## acadsb, Short/branched chain specific acyl-CoA dehydrogenase, mitochondrial in Danio rerio

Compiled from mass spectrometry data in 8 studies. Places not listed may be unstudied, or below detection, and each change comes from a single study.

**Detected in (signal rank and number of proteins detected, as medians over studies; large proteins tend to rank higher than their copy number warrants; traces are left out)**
- ventricle; #340 of 5000 (1 study)
- atrium; #430 of 5300 (1 study)
- heart; #420 of 1200 (1 study)
- heart atrium; #400 of 830 (1 study)
- embryo; #900 of 3800 (1 study)
- liver; #1500 of 5200 (1 study)
- larva; #870 of 1300 (1 study)
- larval trunk; #1800 of 5700 (1 study)
- sperm; #1900 of 4700 (1 study)